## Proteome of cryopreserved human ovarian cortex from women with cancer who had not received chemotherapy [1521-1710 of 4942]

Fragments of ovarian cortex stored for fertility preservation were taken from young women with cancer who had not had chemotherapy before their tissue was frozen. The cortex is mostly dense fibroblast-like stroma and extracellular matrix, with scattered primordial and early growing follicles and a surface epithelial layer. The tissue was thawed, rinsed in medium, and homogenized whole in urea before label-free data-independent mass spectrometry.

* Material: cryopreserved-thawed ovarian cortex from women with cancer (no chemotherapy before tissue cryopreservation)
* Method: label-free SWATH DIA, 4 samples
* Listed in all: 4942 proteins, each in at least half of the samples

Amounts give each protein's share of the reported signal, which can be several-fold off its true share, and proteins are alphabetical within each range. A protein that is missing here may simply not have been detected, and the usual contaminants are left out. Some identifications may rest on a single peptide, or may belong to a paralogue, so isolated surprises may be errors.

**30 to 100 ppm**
{"gene": "ABI1", "protein_id": "Q8IZP0", "protein": "Abl interactor 1"}
{"gene": "ACTL6A", "protein_id": "O96019", "protein": "Actin-like protein 6A"}
{"gene": "AGO2", "protein_id": "Q9UKV8", "protein": "Protein argonaute-2"}
{"gene": "AIG1", "protein_id": "Q9NVV5", "protein": "Androgen-induced gene 1 protein"}
{"gene": "AKAP17A", "protein_id": "Q02040", "protein": "A-kinase anchor protein 17A"}
{"gene": "ALDH1B1", "protein_id": "P30837", "protein": "Aldehyde dehydrogenase X, mitochondrial"}
{"gene": "ALDH3A2", "protein_id": "P51648", "protein": "Aldehyde dehydrogenase family 3 member A2"}
{"gene": "ALDH5A1", "protein_id": "P51649", "protein": "Succinate-semialdehyde dehydrogenase, mitochondrial"}
{"gene": "ANK2", "protein_id": "Q01484", "protein": "Ankyrin-2"}
{"gene": "APOBEC3C", "protein_id": "Q9NRW3", "protein": "DNA dC->dU-editing enzyme APOBEC-3C"}
{"gene": "APPL1", "protein_id": "Q9UKG1", "protein": "DCC-interacting protein 13-alpha"}
{"gene": "ARCN1", "protein_id": "B0YIW6", "protein": "Coatomer subunit delta"}
{"gene": "ASMTL", "protein_id": "O95671", "protein": "Probable bifunctional dTTP/UTP pyrophosphatase/methyltransferase protein"}
{"gene": "BCAM", "protein_id": "P50895", "protein": "Basal cell adhesion molecule"}
{"gene": "BCKDHA", "protein_id": "P12694", "protein": "2-oxoisovalerate dehydrogenase subunit alpha, mitochondrial"}
{"gene": "C15orf38-AP3S2", "protein_id": "A0A0A6YYH1", "protein": "Arpin"}
{"gene": "CAST", "protein_id": "A0A6Q8PH20", "protein": "Calpastatin"}
{"gene": "CAT", "protein_id": "P04040", "protein": "Catalase"}
{"gene": "CAV2", "protein_id": "P51636", "protein": "Caveolin-2"}
{"gene": "CCDC124", "protein_id": "Q96CT7", "protein": "Coiled-coil domain-containing protein 124"}
{"gene": "CCDC9", "protein_id": "A0A2R8Y4Z8", "protein": "Coiled-coil domain-containing protein 9"}
{"gene": "CDK5RAP3", "protein_id": "Q96JB5", "protein": "CDK5 regulatory subunit-associated protein 3"}
{"gene": "CELF2", "protein_id": "O95319", "protein": "CUGBP Elav-like family member 2"}
{"gene": "CETN2", "protein_id": "P41208", "protein": "Centrin-2"}
{"gene": "CHD4", "protein_id": "Q14839", "protein": "Chromodomain-helicase-DNA-binding protein 4"}
{"gene": "CMPK1", "protein_id": "P30085", "protein": "UMP-CMP kinase"}
{"gene": "CORO1C", "protein_id": "Q9ULV4", "protein": "Coronin-1C"}
{"gene": "CPT1A", "protein_id": "P50416", "protein": "Carnitine O-palmitoyltransferase 1, liver isoform"}
{"gene": "CPZ", "protein_id": "Q66K79", "protein": "Carboxypeptidase Z"}
{"gene": "CRYAB", "protein_id": "P02511", "protein": "Alpha-crystallin B chain"}
{"gene": "CSTF2", "protein_id": "P33240", "protein": "Cleavage stimulation factor subunit 2"}
{"gene": "CTBP2", "protein_id": "P56545", "protein": "C-terminal-binding protein 2"}
{"gene": "CTNNAL1", "protein_id": "Q9UBT7", "protein": "Alpha-catulin"}
{"gene": "CTNNBL1", "protein_id": "Q8WYA6", "protein": "Beta-catenin-like protein 1"}
{"gene": "CYB5B", "protein_id": "O43169", "protein": "Cytochrome b5 type B"}
{"gene": "DBN1", "protein_id": "Q16643", "protein": "Drebrin"}
{"gene": "DCTN1", "protein_id": "A0A804CDA6", "protein": "Dynactin subunit 1"}
{"gene": "DDX19A", "protein_id": "Q9NUU7", "protein": "ATP-dependent RNA helicase DDX19A"}
{"gene": "DDX23", "protein_id": "Q9BUQ8", "protein": "Probable ATP-dependent RNA helicase DDX23"}
{"gene": "DHRS4", "protein_id": "Q9BTZ2", "protein": "Dehydrogenase/reductase SDR family member 4"}
{"gene": "DHRS7B", "protein_id": "Q6IAN0", "protein": "Dehydrogenase/reductase SDR family member 7B"}
{"gene": "DNM1L", "protein_id": "O00429", "protein": "Dynamin-1-like protein"}
{"gene": "DOCK1", "protein_id": "Q14185", "protein": "Dedicator of cytokinesis protein 1"}
{"gene": "DR1", "protein_id": "Q01658", "protein": "Protein Dr1"}
{"gene": "DYNC1LI2", "protein_id": "O43237", "protein": "Cytoplasmic dynein 1 light intermediate chain 2"}
{"gene": "EIF4G2", "protein_id": "P78344", "protein": "Eukaryotic translation initiation factor 4 gamma 2"}
{"gene": "EPHX2", "protein_id": "P34913", "protein": "Bifunctional epoxide hydrolase 2"}
{"gene": "ESYT2", "protein_id": "H7BXI1", "protein": "Extended synaptotagmin-2"}
{"gene": "F2", "protein_id": "P00734", "protein": "Prothrombin"}
{"gene": "F9", "protein_id": "P00740", "protein": "Coagulation factor IX"}
{"gene": "FAF2", "protein_id": "Q96CS3", "protein": "FAS-associated factor 2"}
{"gene": "FAM120A", "protein_id": "Q9NZB2", "protein": "Constitutive coactivator of PPAR-gamma-like protein 1"}
{"gene": "FAM169A", "protein_id": "Q9Y6X4", "protein": "Soluble lamin-associated protein of 75 kDa"}
{"gene": "GPC1", "protein_id": "P35052", "protein": "Glypican-1"}
{"gene": "GSPT1", "protein_id": "P15170", "protein": "Eukaryotic peptide chain release factor GTP-binding subunit ERF3A"}
{"gene": "HARS1", "protein_id": "P12081", "protein": "Histidine--tRNA ligase, cytoplasmic"}
{"gene": "HEBP2", "protein_id": "Q9Y5Z4", "protein": "Heme-binding protein 2"}
{"gene": "HGS", "protein_id": "A0A7I2V2K2", "protein": "Hepatocyte growth factor-regulated tyrosine kinase substrate"}
{"gene": "HNMT", "protein_id": "P50135", "protein": "Histamine N-methyltransferase"}
{"gene": "HSBP1", "protein_id": "O75506", "protein": "Heat shock factor-binding protein 1"}
{"gene": "HUWE1", "protein_id": "Q7Z6Z7", "protein": "E3 ubiquitin-protein ligase HUWE1"}
{"gene": "IARS1", "protein_id": "P41252", "protein": "Isoleucine--tRNA ligase, cytoplasmic"}
{"gene": "IARS2", "protein_id": "Q9NSE4", "protein": "Isoleucine--tRNA ligase, mitochondrial"}
{"gene": "IFI44L", "protein_id": "Q53G44", "protein": "Interferon-induced protein 44-like"}
{"gene": "IGFBP5", "protein_id": "P24593", "protein": "Insulin-like growth factor-binding protein 5"}
{"gene": "IGSF8", "protein_id": "Q969P0", "protein": "Immunoglobulin superfamily member 8"}
{"gene": "IK", "protein_id": "Q13123", "protein": "Protein Red"}
{"gene": "ILVBL", "protein_id": "A1L0T0", "protein": "2-hydroxyacyl-CoA lyase 2"}
{"gene": "INPP5F", "protein_id": "Q9Y2H2", "protein": "Phosphatidylinositide phosphatase SAC2"}
{"gene": "IPO5", "protein_id": "O00410", "protein": "Importin-5"}
{"gene": "IRF2BP2", "protein_id": "Q7Z5L9", "protein": "Interferon regulatory factor 2-binding protein 2"}
{"gene": "ITIH1", "protein_id": "P19827", "protein": "Inter-alpha-trypsin inhibitor heavy chain H1"}
{"gene": "ITPR1", "protein_id": "Q14643", "protein": "Inositol 1,4,5-trisphosphate-gated calcium channel ITPR1"}
{"gene": "KDSR", "protein_id": "Q06136", "protein": "3-ketodihydrosphingosine reductase"}
{"gene": "KRT18", "protein_id": "P05783", "protein": "Keratin, type I cytoskeletal 18"}
{"gene": "LAMTOR5", "protein_id": "O43504", "protein": "Ragulator complex protein LAMTOR5"}
{"gene": "LAP3", "protein_id": "P28838", "protein": "Cytosol aminopeptidase"}
{"gene": "LRG1", "protein_id": "P02750", "protein": "Leucine-rich alpha-2-glycoprotein"}
{"gene": "LSM1", "protein_id": "O15116", "protein": "U6 snRNA-associated Sm-like protein LSm1"}
{"gene": "LSM4", "protein_id": "V9GZ56", "protein": "U6 snRNA-associated Sm-like protein LSm4"}
{"gene": "LSM6", "protein_id": "P62312", "protein": "U6 snRNA-associated Sm-like protein LSm6"}
{"gene": "LXN", "protein_id": "Q9BS40", "protein": "Latexin"}
{"gene": "MAGOH", "protein_id": "P61326", "protein": "Protein mago nashi homolog"}
{"gene": "MAP1B", "protein_id": "P46821", "protein": "Microtubule-associated protein 1B"}
{"gene": "MAP1S", "protein_id": "Q66K74", "protein": "Microtubule-associated protein 1S"}
{"gene": "MAP3K20", "protein_id": "Q9NYL2", "protein": "Mitogen-activated protein kinase kinase kinase 20"}
{"gene": "MARF1", "protein_id": "Q9Y4F3", "protein": "Meiosis regulator and mRNA stability factor 1"}
{"gene": "MFAP5", "protein_id": "Q13361", "protein": "Microfibrillar-associated protein 5"}
{"gene": "MOB4", "protein_id": "Q9Y3A3", "protein": "MOB-like protein phocein"}
{"gene": "MORF4L2", "protein_id": "Q15014", "protein": "Mortality factor 4-like protein 2"}
{"gene": "MTCH1", "protein_id": "Q9NZJ7", "protein": "Mitochondrial carrier homolog 1"}
{"gene": "NAA15", "protein_id": "Q9BXJ9", "protein": "N-alpha-acetyltransferase 15, NatA auxiliary subunit"}
{"gene": "NAGK", "protein_id": "Q9UJ70", "protein": "N-acetyl-D-glucosamine kinase"}
{"gene": "NDUFA13", "protein_id": "Q9P0J0", "protein": "NADH dehydrogenase [ubiquinone] 1 alpha subcomplex subunit 13"}
{"gene": "NDUFA8", "protein_id": "P51970", "protein": "NADH dehydrogenase [ubiquinone] 1 alpha subcomplex subunit 8"}
{"gene": "NDUFB4", "protein_id": "O95168", "protein": "NADH dehydrogenase [ubiquinone] 1 beta subcomplex subunit 4"}
{"gene": "NDUFS2", "protein_id": "A0A7I2YQG7", "protein": "NADH dehydrogenase [ubiquinone] iron-sulfur protein 2, mitochondrial"}
{"gene": "NDUFS4", "protein_id": "O43181", "protein": "NADH dehydrogenase [ubiquinone] iron-sulfur protein 4, mitochondrial"}
{"gene": "NF1", "protein_id": "P21359", "protein": "Neurofibromin"}
{"gene": "NFYB", "protein_id": "P25208", "protein": "Nuclear transcription factor Y subunit beta"}
{"gene": "NPC2", "protein_id": "P61916", "protein": "NPC intracellular cholesterol transporter 2"}
{"gene": "NUP155", "protein_id": "O75694", "protein": "Nuclear pore complex protein Nup155"}
{"gene": "NUP54", "protein_id": "Q7Z3B4", "protein": "Nucleoporin p54"}
{"gene": "OCRL", "protein_id": "Q01968", "protein": "Inositol polyphosphate 5-phosphatase OCRL"}
{"gene": "OPA1", "protein_id": "O60313", "protein": "Dynamin-like GTPase OPA1, mitochondrial"}
{"gene": "OXSR1", "protein_id": "O95747", "protein": "Serine/threonine-protein kinase OSR1"}
{"gene": "PALS2", "protein_id": "Q9NZW5", "protein": "Protein PALS2"}
{"gene": "PBDC1", "protein_id": "Q9BVG4", "protein": "Protein PBDC1"}
{"gene": "PDAP1", "protein_id": "Q13442", "protein": "28 kDa heat- and acid-stable phosphoprotein"}
{"gene": "PDLIM5", "protein_id": "Q96HC4", "protein": "PDZ and LIM domain protein 5"}
{"gene": "PDPR", "protein_id": "Q8NCN5", "protein": "Pyruvate dehydrogenase phosphatase regulatory subunit, mitochondrial"}
{"gene": "PDS5B", "protein_id": "Q9NTI5", "protein": "Sister chromatid cohesion protein PDS5 homolog B"}
{"gene": "PIP4K2A", "protein_id": "P48426", "protein": "Phosphatidylinositol 5-phosphate 4-kinase type-2 alpha"}
{"gene": "PLPBP", "protein_id": "O94903", "protein": "Pyridoxal phosphate homeostasis protein"}
{"gene": "PLXNA2", "protein_id": "O75051", "protein": "Plexin-A2"}
{"gene": "POLR2E", "protein_id": "P19388", "protein": "DNA-directed RNA polymerases I, II, and III subunit RPABC1"}
{"gene": "POLR2I", "protein_id": "P36954", "protein": "DNA-directed RNA polymerase II subunit RPB9"}
{"gene": "PPP1CC", "protein_id": "P36873", "protein": "Serine/threonine-protein phosphatase PP1-gamma catalytic subunit"}
{"gene": "PPWD1", "protein_id": "Q96BP3", "protein": "Peptidylprolyl isomerase domain and WD repeat-containing protein 1"}
{"gene": "PREP", "protein_id": "P48147", "protein": "Prolyl endopeptidase"}
{"gene": "PRPF31", "protein_id": "Q8WWY3", "protein": "U4/U6 small nuclear ribonucleoprotein Prp31"}
{"gene": "PSMB9", "protein_id": "P28065", "protein": "Proteasome subunit beta type-9"}
{"gene": "PSMC6", "protein_id": "A0A087X2I1", "protein": "26S proteasome regulatory subunit 10B"}
{"gene": "PSMD1", "protein_id": "Q99460", "protein": "26S proteasome non-ATPase regulatory subunit 1"}
{"gene": "PTGFRN", "protein_id": "Q9P2B2", "protein": "Prostaglandin F2 receptor negative regulator"}
{"gene": "RAB35", "protein_id": "Q15286", "protein": "Ras-related protein Rab-35"}
{"gene": "RAB43", "protein_id": "Q86YS6", "protein": "Ras-related protein Rab-43"}
{"gene": "RAD21", "protein_id": "O60216", "protein": "Double-strand-break repair protein rad21 homolog"}
{"gene": "RAD50", "protein_id": "Q92878", "protein": "DNA repair protein RAD50"}
{"gene": "RANGAP1", "protein_id": "P46060", "protein": "Ran GTPase-activating protein 1"}
{"gene": "RARS1", "protein_id": "P54136", "protein": "Arginine--tRNA ligase, cytoplasmic"}
{"gene": "RBBP4", "protein_id": "Q09028", "protein": "Histone-binding protein RBBP4"}
{"gene": "RBM12", "protein_id": "Q9NTZ6", "protein": "RNA-binding protein 12"}
{"gene": "RCC1", "protein_id": "P18754", "protein": "Regulator of chromosome condensation"}
{"gene": "RCN2", "protein_id": "Q14257", "protein": "Reticulocalbin-2"}
{"gene": "RDH11", "protein_id": "Q8TC12", "protein": "Retinol dehydrogenase 11"}
{"gene": "RFC5", "protein_id": "P40937", "protein": "Replication factor C subunit 5"}
{"gene": "RNMT", "protein_id": "O43148", "protein": "mRNA cap guanine-N(7) methyltransferase"}
{"gene": "SACM1L", "protein_id": "Q9NTJ5", "protein": "Phosphatidylinositol-3-phosphatase SAC1"}
{"gene": "SAMHD1", "protein_id": "Q9Y3Z3", "protein": "Deoxynucleoside triphosphate triphosphohydrolase SAMHD1"}
{"gene": "SART3", "protein_id": "A0A499FI31", "protein": "Squamous cell carcinoma antigen recognized by T-cells 3"}
{"gene": "SCARB1", "protein_id": "B7ZKQ9", "protein": "SCARB1 protein"}
{"gene": "SCRIB", "protein_id": "Q14160", "protein": "Protein scribble homolog"}
{"gene": "SEC61B", "protein_id": "P60468", "protein": "Protein transport protein Sec61 subunit beta"}
{"gene": "SERPINB1", "protein_id": "P30740", "protein": "Leukocyte elastase inhibitor"}
{"gene": "SFXN1", "protein_id": "Q9H9B4", "protein": "Sideroflexin-1"}
{"gene": "SH3GL1", "protein_id": "Q99961", "protein": "Endophilin-A2"}
{"gene": "SNCG", "protein_id": "O76070", "protein": "Gamma-synuclein"}
{"gene": "SNRPC", "protein_id": "P09234", "protein": "U1 small nuclear ribonucleoprotein C"}
{"gene": "SNRPF", "protein_id": "P62306", "protein": "Small nuclear ribonucleoprotein F"}
{"gene": "SNX12", "protein_id": "Q9UMY4", "protein": "Sorting nexin-12"}
{"gene": "SNX17", "protein_id": "Q15036", "protein": "Sorting nexin-17"}
{"gene": "SNX5", "protein_id": "Q9Y5X3", "protein": "Sorting nexin-5"}
{"gene": "SNX9", "protein_id": "Q9Y5X1", "protein": "Sorting nexin-9"}
{"gene": "SRSF5", "protein_id": "Q13243", "protein": "Serine/arginine-rich splicing factor 5"}
{"gene": "STAG2", "protein_id": "Q8N3U4", "protein": "Cohesin subunit SA-2"}
{"gene": "STRAP", "protein_id": "Q9Y3F4", "protein": "Serine-threonine kinase receptor-associated protein"}
{"gene": "STUB1", "protein_id": "Q9UNE7", "protein": "E3 ubiquitin-protein ligase CHIP"}
{"gene": "STX1A", "protein_id": "Q16623", "protein": "Syntaxin-1A"}
{"gene": "STX7", "protein_id": "O15400", "protein": "Syntaxin-7"}
{"gene": "SUMF2", "protein_id": "J3KQJ1", "protein": "Inactive C-alpha-formylglycine-generating enzyme 2"}
{"gene": "SUMO1", "protein_id": "P63165", "protein": "Small ubiquitin-related modifier 1"}
{"gene": "SYNGR1", "protein_id": "O43759", "protein": "Synaptogyrin-1"}
{"gene": "TCEAL3", "protein_id": "Q969E4", "protein": "Transcription elongation factor A protein-like 3"}
{"gene": "TCOF1", "protein_id": "E7ETY2", "protein": "Treacle protein"}
{"gene": "TECR", "protein_id": "Q9NZ01", "protein": "Very-long-chain enoyl-CoA reductase"}
{"gene": "TGM2", "protein_id": "P21980", "protein": "Protein-glutamine gamma-glutamyltransferase 2"}
{"gene": "TJP1", "protein_id": "A0A087X0K9", "protein": "Tight junction protein 1 (Zona occludens 1), isoform CRA_a"}
{"gene": "TLK1", "protein_id": "Q9UKI8", "protein": "Serine/threonine-protein kinase tousled-like 1"}
{"gene": "TM7SF2", "protein_id": "O76062", "protein": "Delta(14)-sterol reductase TM7SF2"}
{"gene": "TNS3", "protein_id": "Q68CZ2", "protein": "Tensin-3"}
{"gene": "TOLLIP", "protein_id": "Q9H0E2", "protein": "Toll-interacting protein"}
{"gene": "TOMM22", "protein_id": "Q9NS69", "protein": "Mitochondrial import receptor subunit TOM22 homolog"}
{"gene": "TRAP1", "protein_id": "Q12931", "protein": "Heat shock protein 75 kDa, mitochondrial"}
{"gene": "TRAPPC3", "protein_id": "O43617", "protein": "Trafficking protein particle complex subunit 3"}
{"gene": "TWF2", "protein_id": "Q6IBS0", "protein": "Twinfilin-2"}
{"gene": "UBTF", "protein_id": "P17480", "protein": "Nucleolar transcription factor 1"}
{"gene": "UFC1", "protein_id": "Q9Y3C8", "protein": "Ubiquitin-fold modifier-conjugating enzyme 1"}
{"gene": "UGGT1", "protein_id": "Q9NYU2", "protein": "UDP-glucose:glycoprotein glucosyltransferase 1"}
{"gene": "UPF1", "protein_id": "Q92900", "protein": "Regulator of nonsense transcripts 1"}
{"gene": "VCAN", "protein_id": "P13611", "protein": "Versican core protein"}
{"gene": "VPS18", "protein_id": "Q9P253", "protein": "Vacuolar protein sorting-associated protein 18 homolog"}
{"gene": "VPS4B", "protein_id": "O75351", "protein": "Vacuolar protein sorting-associated protein 4B"}
{"gene": "VTA1", "protein_id": "Q9NP79", "protein": "Vacuolar protein sorting-associated protein VTA1 homolog"}
{"gene": "WARS1", "protein_id": "P23381", "protein": "Tryptophan--tRNA ligase, cytoplasmic"}
{"gene": "WDR82", "protein_id": "Q6UXN9", "protein": "WD repeat-containing protein 82"}
{"gene": "YARS1", "protein_id": "P54577", "protein": "Tyrosine--tRNA ligase, cytoplasmic"}
{"gene": "YIPF6", "protein_id": "Q96EC8", "protein": "Protein YIPF6"}
{"gene": "YTHDC1", "protein_id": "J3QR07", "protein": "YTH domain-containing protein 1"}
{"gene": "ZFR", "protein_id": "Q96KR1", "protein": "Zinc finger RNA-binding protein"}